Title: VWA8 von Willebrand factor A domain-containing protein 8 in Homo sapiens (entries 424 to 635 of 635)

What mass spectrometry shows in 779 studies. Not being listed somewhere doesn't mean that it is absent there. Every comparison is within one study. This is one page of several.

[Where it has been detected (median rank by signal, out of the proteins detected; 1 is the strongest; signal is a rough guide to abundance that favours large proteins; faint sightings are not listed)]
• RS4;11 cells — no. 3400 of 5800 (1 study)
• HFFF-TERT fibroblasts (Homo sapiens with human cytomegalovirus) — no. 3400 of 5800 (1 study)
• DAOY cells — no. 3700 of 7000 (1 study)
• MAST109 cells — no. 4200 of 8700 (1 study)
• iPSC-derived neurons — no. 3600 of 6600 (3 studies, 3100 to 3900)
• lentoid bodies — no. 4200 of 8700 (1 study)
• bile duct — no. 3100 of 4600 (1 study)
• NIH:OVCAR-3 cells — no. 3200 of 4900 (1 study)
• BT-549 cells — no. 3800 of 7200 (2 studies, 2800 to 4900)
• A431 cells — no. 4000 of 8000 (2 studies, 3400 to 4600)
• HUVEC — no. 3900 of 7500 (4 studies, 3700 to 5500)
• iPSC-derived astrocytes (Homo sapiens with JC polyomavirus) — no. 3900 of 7600 (1 study)
• neural progenitor cells — no. 3900 of 7500 (2 studies, 3500 to 4300)
• mobilized peripheral blood CD34+ cells — no. 4200 of 8300 (1 study)
• HPNE cells — no. 3200 of 4900 (1 study)
• A549-ACE2 cells (Homo sapiens with Severe acute respiratory syndrome-related coronavirus) — no. 3200 of 4800 (1 study)
• cerebral organoids — no. 3500 of 5700 (4 studies, 2600 to 4300)
• peripheral blood leukemia cells — no. 3500 of 5600 (3 studies, 2800 to 3600)
• pelvis bone marrow — no. 3400 of 5500 (1 study)
• vertebra bone marrow — no. 3400 of 5400 (1 study)
• urinary bladder — no. 3100 of 4600 (1 study)
• SK-MEL-2 cells — no. 3700 of 6600 (1 study)
• pancreatic stroma — no. 3400 of 5300 (1 study)
• MV4-11 cells — no. 4000 of 7400 (3 studies, 3800 to 4300)
• CD4+ CAR-T cells — no. 3300 of 5100 (1 study)
• LX-2 cells — no. 4000 of 7300 (2 studies, 3500 to 4500)
• dermal microvascular endothelial cells — no. 3800 of 6700 (2 studies, 3500 to 4200)
• OCI-AML3 cells — no. 3700 of 6000 (1 study)
• T-ALL cells — no. 4100 of 7500 (1 study)
• MOLT-4 cells — no. 3500 of 5600 (2 studies, 3500 to 3600)
• entorhinal cortex — no. 3300 of 4800 (1 study)
• HAP1 cells — no. 4000 of 7100 (6 studies, 2300 to 4600)
• A549 cells (Homo sapiens with Influenza B virus) — no. 3500 of 5300 (1 study)
• stem cell-derived cerebral organoids — no. 3600 of 5600 (1 study)
• OVSAHO cells — no. 3400 of 5000 (1 study)
• brain microvascular endothelial cells — no. 3900 of 6300 (2 studies, 3100 to 4600)
• SK-N-BE(2) cells (Homo sapiens with Human alphaherpesvirus 3) — no. 3700 of 5600 (1 study)
• iPSC-derived macrophages — no. 3600 of 5300 (3 studies, 1000 to 5500)
• BJ-5ta cells — no. 4000 of 6400 (1 study)
• leukemic stem/progenitor cells — no. 4500 of 7800 (1 study)
• IMR-90 cells — no. 4400 of 7500 (1 study)
• DU145 cells — no. 4000 of 6200 (2 studies)
• pleura — no. 3800 of 5500 (1 study)
• EGI-1 cells — no. 3900 of 5800 (1 study)
• peripheral blood AML blasts — no. 3800 of 5500 (1 study)
• H460 cells — no. 4200 of 6500 (1 study)
• HCCLM3 cells — no. 4000 of 5800 (1 study)
• cortical organoids — no. 4100 of 6100 (1 study)
• endothelial colony forming cells — no. 4800 of 8300 (1 study)
• embryoid bodies — no. 4500 of 7200 (1 study)
• PANC-1 cells — no. 4800 of 7800 (3 studies, 2500 to 5000)
• blood outgrowth endothelial cells — no. 4900 of 8300 (1 study)
• GAMG cells — no. 4500 of 6600 (1 study)
• OPM-2 cells — no. 5000 of 8100 (1 study)
• liver endothelial cells — no. 5100 of 8400 (1 study)
• iPSC-derived dopaminergic neurons — no. 5300 of 8800 (1 study)
• NCI-H1975 cells — no. 5100 of 7900 (1 study)
• kidney endothelial cells — no. 5400 of 8500 (1 study)
• cardiac endothelial cells — no. 5400 of 8400 (1 study)
• hippocampal graft (Homo sapiens with Mus musculus) — no. 5200 of 7600 (1 study)
• COR-L24 cells — no. 5500 of 8500 (1 study)
• lung endothelial cells — no. 5600 of 8500 (1 study)
• Flp-In 293 cells — no. 5300 of 7700 (1 study)
• aortic endothelial cells — no. 5700 of 8600 (1 study)

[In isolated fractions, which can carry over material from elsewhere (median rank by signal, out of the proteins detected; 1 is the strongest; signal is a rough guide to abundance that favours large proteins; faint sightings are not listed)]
• SH-SY5Y cells, mitochondria — no. 29 of 3000 (1 study)
• retinal pigment epithelium, mitochondria-enriched fraction — no. 100 of 4100 (1 study)
• PC-3 cells, membranes — no. 170 of 4600 (1 study)
• angular gyrus, sarkosyl-insoluble fraction — no. 270 of 7500 (1 study)
• brain, sarkosyl-insoluble fraction — no. 200 of 2500 (1 study)
• MOLM-13 cells, mitochondria — no. 180 of 2100 (1 study)
• kidney tubulointerstitium, extracellular matrix-enriched fraction — no. 160 of 1500 (1 study)
• plasma cells, cell surface — no. 270 of 3500 (1 study)
• L363 cells, cell surface — no. 300 of 3000 (1 study)
• HepG2 cells, mitochondria — no. 240 of 1700 (1 study)
• cerebral cortex, sarkosyl-insoluble fraction — no. 290 of 1800 (1 study)
• HCT116 cells, nucleus — no. 540 of 4700 (1 study)
• AMO-1 cells, cell surface — no. 470 of 3000 (2 studies, 450 to 490)
• DOK cells, migrasomes — no. 420 of 2300 (1 study)
• Huh7 cells, cytoplasm — no. 680 of 5700 (1 study)
• adipocytes, mitochondria — no. 420 of 2000 (1 study)
• HEK293 cells, mitochondria — no. 550 of 3100 (4 studies, 440 to 1200)
• liver, low-speed pellet — no. 600 of 3600 (1 study)
• K562 cells, mitochondria — no. 570 of 3100 (1 study)
• RPMI 8226 cells, cell surface — no. 600 of 3400 (1 study)
• RPE1 cells, chromatin — no. 780 of 4600 (1 study)
• metastatic melanoma tissue, extracellular vesicles — no. 1100 of 6000 (1 study)
• fibroblasts, organelles — no. 1200 of 6700 (1 study)
• ARH-77 cells, cell surface — no. 720 of 2500 (1 study)
• HEK293 cells, soluble fraction — no. 980 of 4300 (1 study)
• spinal cord, synaptoneurosomes — no. 1100 of 5500 (1 study)
• fibroblasts, organelles (Homo sapiens with Murine respirovirus) — no. 1300 of 6700 (1 study)
• liver, microsomes — no. 1000 of 3800 (1 study)
• fibroblasts, nucleus — no. 1500 of 6600 (1 study)
• fibroblasts, nucleus (Homo sapiens with Murine respirovirus) — no. 1600 of 6600 (1 study)

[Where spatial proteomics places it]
• mitochondrion — U2OS cells, NCI-H2009 cells, Flp-In 293 cells, MRC-5 cells, fibroblasts, liver, HEK293 cells, A549 cells
• mitochondrial matrix — HEK293 cells, HCC827 cells, NCI-H322 cells, U251 cells

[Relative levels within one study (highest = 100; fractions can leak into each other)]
• biliary tract cancer cell lines 100, large intestine cancer cell lines 58, upper aerodigestive tract cancer cell lines 56, ovary cancer cell lines 55, down to autonomic ganglia cancer cell lines 27
• PC-3 cells 100, ABC-1 cells 10
• SK-BR-3 cells 100, LCC2 cells 55, HCC1187 cells 55, HCC70 cells 55, down to BT-549 cells 35
• MDA-MB-453 cells 100, HCC1599 cells 60, HCC2157 cells 59, MDA-MB-468 cells 51, down to BT-549 cells 39
• hepatocytes 100, Kupffer cells 10, hepatic stellate cells 6, liver sinusoidal endothelial cells 5
• foreskin fibroblasts 100, induced pluripotent stem cells 82, embryoid bodies 53
• HT-29 cells 100, RKO cells 96, induced pluripotent stem cells 44
• EBV B lymphoblastoid cells cell surface 100, KOPN-8 cells cell surface 74, RS4;11 cells cell surface 74, BEL-1 cells cell surface 56, down to SEM cells cell surface 13
• HL-60 cells 100, PLB-985 cells 78, KG-1 cells 62, SET-2 cells 55, down to UT-7 cells 3
• SK-MEL-1 cells 100, SH-4 cells 85, G-361 cells 55, RPMI-7951 cells 43, down to A375 cells 28
• TANOUE cells 100, MN-60 cells 98, Kasumi-9 cells 74, LC4-1 cells 73, down to REH cells 17
• KYSE-270 cells 100, TT cells 52, SU.86.86 cells 43, COR-L24 cells 3
• fractions of trophectoderm stem cells: nanovesicles 100, whole 21
• CAL-33 cells 100, Jurkat cells 71, HEK293T cells 34, SK-N-AS cells 32
• HepG2 cells 100, HuH-1 cells 53, SNU-182 cells 50, PLC/PRF/5 cells 48, down to HLE cells 5
• Jurkat cells 100, NCI-H2030 cells 86, SK-MEL-147 cells 73, MCF7 cells 71, down to NCI-H1975 cells 19
• Panc 10.05 cells 100, SW1990 cells 89, AsPC-1 cells 79, HPAC cells 41, down to PANC-1 cells 29
• RKO cells 100, LNCaP cells 80, HepG2 cells 67, Jurkat cells 54, down to GAMG cells 11
• HepG2 cells 100, HuH-1 cells 53, SNU-182 cells 50, PH5CM-LTb1 cells 50, down to HLE cells 5
• A2780 cells 100, KURAMOCHI cells 78, IGROV1 cells 69, SK-OV-3 cells 50, down to ES-2 cells 20
• NOMO-1 cells 100, MOLM-16 cells 44, K562 cells 31
• fractions of HEK293T cells: whole 100, SEC61b-positive ER membrane vesicles 77, microsomes 50
• fractions of MDA-MB-231 cells: large extracellular vesicles 100, motile vesicles 57, blebbisomes 30, small extracellular vesicles 3

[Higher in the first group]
• human A375 melanoma cells; CR-1-31-B (10 nM, 36 h) vs DMSO: 1.6x (n=4)
• BRAF-inhibitor-resistant human A375R melanoma cells selected with PLX4032; CR-1-31-B (10 nM, 36 h) vs DMSO: 1.5x (n=4)
• primary B cells isolated from human peripheral blood and cultured; EBV infection (14 days) vs uninfected: 1.3x (n=3)
• primary B cells isolated from human peripheral blood and cultured; EBV infection (28 days) vs uninfected: 1.5x (n=3)
• human bone marrow-derived mesenchymal stromal cells expanded in culture; adipogenic differentiation (14 days) vs undifferentiated: 2.3x (n=5)
• adipocytes differentiated in culture from stromal vascular fraction cells of human subcutaneous adipose tissue; rosiglitazone vs solvent control: 4.1x (n=7)
• human Ff-I01 iPSCs differentiated into hepatocyte-like cells in 2D culture; day 11 of differentiation vs day 0 iPSCs: 1.3x (n=3)
• human Ff-I01 iPSCs differentiated into hepatocyte-like cells in 2D culture; day 13 of differentiation vs day 0 iPSCs: 1.6x (n=3)
• human Ff-I01 iPSCs differentiated into hepatocyte-like cells in 2D culture; day 17 of differentiation vs day 0 iPSCs: 3x (n=2)
• human Ff-I01 iPSCs differentiated into hepatocyte-like cells in 2D culture; day 21 of differentiation vs day 0 iPSCs: 2x (n=3)
• monocyte-derived myeloid cells from healthy human blood donors vs monocytes from healthy human blood donors; M1 macrophages vs monocytes: 5.3x (n=3)
• human MCF-7 breast cancer cells; human plasma-like medium vs conventional DMEM, both in 2D culture: 2.2x (n=4)
• human MDA-MB-231 triple-negative breast cancer cells; radioresistant vs parental (radiosensitive): 2.5x (n=3)
• in vitro polarized macrophages derived from blood monocytes of healthy donors; M1 polarization (LPS + IFN-gamma) vs M2 polarization (IL-4 + IL-13): 5.5x (n=3)
• monocyte-derived myeloid cells from healthy human blood donors; CAF-induced MDSC vs immature dendritic cells: 3.7x (n=3)
• human NB1 neuroblastoma cells; ALKAL2 with lorlatinib vs ALKAL2 alone, 24 h: 1.3x (n=2)
• pancreatic cells differentiated in vitro from human embryonic stem cell line HUES8; day 59 duct-like organoids vs day 13 pancreatic progenitors: 1.6x (n=3)
• human ReNcell neural stem cells differentiated into neurons; day 18 vs day 0 of neuronal induction, 2D culture: 1.3x (n=2)
• human ReNcell neural stem cells differentiated into neurons; day 18 vs day 0 of neuronal induction, 3D culture: 1.4x (n=2)
• right ventricular myocardium of human hearts; HFrEF with right ventricular dysfunction vs non-failing donor hearts: 2x (n=10)
• human RPE1 cells arrested in G1 with palbociclib; enlarged cells vs contact-inhibited cells, both in palbociclib for 6 days: 1.3x (n=3)
• human SH-SY5Y neuroblastoma cells; differentiation for 10 days vs undifferentiated, wild type: 1.7x (n=3)
• PMA-differentiated human THP-1 macrophages; MVA infection (12 h) vs mock-infected (12 h): 1.3x (n=2)
• PMA-differentiated human THP-1 macrophages vs human THP-1 cells; PMA-differentiated M0 macrophages vs undifferentiated THP-1 monocytes: 1.8x (n=3)

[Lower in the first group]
• human 22Rv1 prostate cancer cells; PeS-9 (4 µM, 48 h) vs DMSO vehicle: 2.5x (n=3)
• human A1847 ovarian cancer cells; thalidomide-degrader-resistant vs parental: 1.6x (n=4)
• human A375 melanoma cells; gemcitabine (20 nM, 24 h) vs untreated: 1.7x (n=3)
• human BT-549 breast cancer cells vs human MCF-10A breast epithelial cells; BT-549 triple-negative breast cancer cells vs non-tumorigenic MCF-10A cells: 6.9x (n=9)
• human BxPC-3 pancreatic ductal adenocarcinoma cells; RS-35d (20 µM, 24 h) vs DMSO vehicle: 4.5x (n=3)
• engineered cardiac microtissues from human embryonic stem cell-derived cardiomyocytes and fibroblasts; hESC-macrophage engraftment vs no macrophages, day 3: 1.6x (n=7)
• 10-week cortical organoids differentiated from human induced pluripotent stem cells vs human induced pluripotent stem cells (UCLiOO017-A-1 line); cortical organoids (IDMA medium) vs undifferentiated iPSCs: 2.5x (n=3)
• 10-week cortical organoids differentiated from human induced pluripotent stem cells vs human induced pluripotent stem cells (UCLiOO017-A-1 line); cortical organoids (BrainPhys medium) vs undifferentiated iPSCs: 1.7x (n=3)
• embryoid bodies differentiated from human hi12 iPSCs vs human hi12 induced pluripotent stem cells; embryoid bodies vs iPSCs: 1.5x (n=3)
• mitoplasts from human HEK293 cells; ATPAF1, ATPAF2 and FMC1 triple knockout vs wild type: 1.7x (n=2)
• human HEK293T cells; TIMMDC1 knockout vs wild type: 1.5x (n=3)
• H9 human embryonic stem cells differentiating into induced neurons by NGN2 induction; day 12 vs day 0 of neuronal differentiation: 1.4x (n=2)
• human KOLF2.1J iPSCs differentiated into neurons in culture; day 14 of neuronal differentiation vs undifferentiated iPSCs: 1.6x (n=5)
• human KOLF2.1J iPSCs differentiated into neurons in culture; day 21 of neuronal differentiation vs undifferentiated iPSCs: 1.8x (n=5)
• human KOLF2.1J iPSCs differentiated into neurons in culture; day 28 of neuronal differentiation vs undifferentiated iPSCs: 2.4x (n=5)
• human K029A melanoma cells; chronic BRAF-inhibitor resistant vs parental, both DMSO-treated: 3.9x (n=3)
• liver tissue from patients with hepatocellular carcinoma; hepatocellular carcinoma tumor vs adjacent non-tumor tissue: 2x (n=124)
• liver tissue of hepatocellular carcinoma patients; hepatocellular carcinoma tumor vs matched adjacent non-tumor tissue: 6.1x (n=8)
• human LUHMES cells differentiated towards neurons in culture; day 15 of differentiation vs day 0, wild type: 1.6x (n=3)
• membrane proteins from human lung adenocarcinoma cell lines; CL1-5 cell line vs CL1-0 cell line: quantified only in CL1-0 (n=3)
• human MDA-MB-231 triple-negative breast cancer cells; TR-57 (150 nM, 48 h) vs DMSO vehicle: 1.9x (n=11)
• human MDA-MB-231 breast cancer cells vs human MCF-10A breast epithelial cells; MDA-MB-231 triple-negative breast cancer cells vs non-tumorigenic MCF-10A cells: 6.8x (n=9)
• primary human monocyte-derived macrophages differentiated in vitro from blood CD14+ monocytes; M2a (M-CSF, then IL-4 and IL-13) vs M1 (GM-CSF, then LPS and IFN-γ): 84x (n=4)
• primary human monocyte-derived macrophages differentiated in vitro from blood CD14+ monocytes; M2c (M-CSF, then IL-10) vs M1 (GM-CSF, then LPS and IFN-γ): 62x (n=4)
• primary human myotubes differentiated in culture from skeletal muscle myoblasts in serum-free medium; day 10 vs day 1 of differentiation, with IGF1: 2x (n=4)
• formalin-fixed paraffin-embedded pancreas tissue from people; pancreatoblastoma vs normal: 2.3x (n=9)
• human pancreatic ductal adenocarcinoma cells; sotorasib plus JWJ-01-306 vs sotorasib alone (3 days): 1.5x (n=3)
• human pancreatic ductal adenocarcinoma cells; JWJ-01-306 (5 days) vs DMSO: 1.9x (n=3)
• human pancreatic ductal adenocarcinoma cells; sotorasib plus JWJ-01-306 vs sotorasib alone (5 days): 1.8x (n=3)
• proteinase K-resistant amyloid-enriched pellet from human RT4 bladder cancer cells; formic acid vs water resuspension of the pellet: 2.9x (n=3)
• human SEM B-cell acute lymphoblastic leukemia cells carrying an auxin-inducible degron on CTCF; CTCF degradation by IAA (48 h) vs untreated: 1.4x (n=3)
• human SUM159 breast cancer cells; MZ1-resistant vs parental: 2.5x (n=4)
• tissue-engineered human veins; reconditioning with whole blood vs decellularized: 1.3x (n=15)

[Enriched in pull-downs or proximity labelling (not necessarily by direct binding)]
• anti-FLAG pull-downs from human BT-12 atypical teratoid rhabdoid tumor cells; 3xFLAG-AMBRA1 pull-down vs 3xFLAG alone: 3.2x (n=5)
• immunoprecipitates from cultured human cells carrying a control Renilla sgRNA; DHX15 pull-down vs control IgG: 6.8x (n=3)
• neutravidin pull-downs of clicked probe-labeled proteins from human epithelial cancer cells; x-alk-IAA probe with UV vs without UV: quantified only in x-alk-IAA UV (n=4)
• immunoprecipitates from DSP-crosslinked human HCT116 cells; anti-Protrudin immunoprecipitation vs no-antibody control: 4.3x (n=3)
• streptavidin pull-downs of biotinylated proteins from human HCT116 cells; BioID2-CLUH vs GFP-BioID2: quantified only in BioID2-CLUH (n=3)
• streptavidin pull-downs of biotinylated proteins from human T-REx Flp-In HEK293 cells expressing ClpX fused to miniTurbo-FLAG vs streptavidin pull-downs of biotinylated proteins from human T-REx Flp-In HEK293 cells expressing miniTurbo-FLAG; ClpX-miniTurbo-FLAG vs miniTurbo-FLAG alone: 23x (n=2)
• anti-FLAG pull-downs from human HEK293 cells; 3xFLAG-UBE2H WT pull-down vs mock: 5.6x (n=3)
• streptavidin pull-downs of biotinylated proteins from mitochondria of human HEK293 Flp-In T-REx cells expressing BirA* fusions; GTPBP8 S124A-BirA* vs mitochondrial targeting sequence-BirA* control: 3.1x (n=3)
• streptavidin pull-downs of biotin-labelled proteins from human HEK293 cells expressing mitochondrial matrix-targeted APEX2; MTS-APEX2 labelling pull-down vs negative control: 47x (n=3)
• pull-downs from human HEK293 cells; MBP-TTC33 pull-down vs empty-vector control: 2.3x (n=2)
• Strep/FLAG-tag pull-downs from human HEK293T cells; LCA5 pull-down vs RAF1 control pull-down, in Cas9 control cells: 75x (n=4)
• Strep/FLAG-tag pull-downs from human HEK293T cells; LCA5 pull-down vs RAF1 control pull-down, in TTC30B knockout cells: 110x (n=4)
• Strep/FLAG-tag pull-downs from human HEK293T cells; LCA5 pull-down vs RAF1 control pull-down, in TTC30A/B double knockout cells: 140x (n=4)
• lysates of interferon-treated, differentiated HBV-replicating HepG2H1.3 cells, pulled down with streptavidin beads; single-stranded DNA oligomer 035 pull-down vs beads only: 2.6x (n=4)
• anti-His magnetic bead pull-downs from lysates of human Huh7 cells; His-VHHp62 pull-down vs beads without VHHp62: 2.3x (n=3)
• streptavidin pull-downs with biotinylated monobodies from human K562 cell lysate; AS25 monobody pull-down vs HA4 Y87A control monobody pull-down: 2.7x (n=3)
• anti-Cav-1 pull-downs from human XG-21 myeloma cells vs anti-IgG isotype control pull-downs from human XG-21 myeloma cells; Cav-1 pull-down vs IgG isotype control pull-down: 3.1x (n=5)

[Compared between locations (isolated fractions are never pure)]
• Homo sapiens; primary adipocytes vs stromal vascular fraction: 1.7x higher (n=7)
• Homo sapiens CD4+ T cells; membrane/organelle fraction vs cytosol, resting cells: 4.2x higher (n=3)
• Homo sapiens cultured cells; nucleus vs cytoplasm in mock-infected cells: quantified only in mock cytoplasm (n=4)
• Homo sapiens; HCT116 vs HCT15 cells, both with BSA vehicle: 1.6x lower (n=6)
• human HEK293T cells expressing cleavable epitope-tagged SEC61b; microsomes vs cell lysate: 2.1x lower (n=3)
• Homo sapiens; hepatic stellate cells vs hepatocytes: 15x lower (n=3)
• Homo sapiens; HepG2 cells vs PH5CH hepatocytes: 2.2x higher (n=3)
• Homo sapiens; HLE cells vs PH5CH hepatocytes: 9.5x lower (n=3)
• Homo sapiens; HT-29 cells vs iPSCs: 2.3x higher (n=3)
• Homo sapiens; HUVECs vs iPSCs: 4.1x lower (n=3)
• Homo sapiens; KURAMOCHI vs OVSAHO cells: 2.1x higher (n=6)
• Homo sapiens; KURAMOCHI vs NIHOVCAR3 cells: 1.7x higher (n=6)
• Homo sapiens; KURAMOCHI vs CAOV3 cells: 2.5x higher (n=6)
• Homo sapiens; liver sinusoidal endothelial cells vs hepatocytes: 21x lower (n=3)
• extracellular vesicles from human MDA-MB-231 breast cancer cells; MoVes vs small EVs: 15x higher (n=3)
• human neural stem cells; nucleus vs cytosol: 1.5x lower (n=4)
• Homo sapiens; RKO cells vs iPSCs: 2.1x higher (n=3)
• Homo sapiens; whole adipose tissue vs stromal vascular fraction: 1.7x higher (n=7)

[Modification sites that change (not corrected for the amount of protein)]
• S737 phosphorylation (A3KMH1): human RPE-1 retinal pigment epithelial cells; DYRK1A(WT)-SFB overexpression vs parental: 2.3x higher (n=4)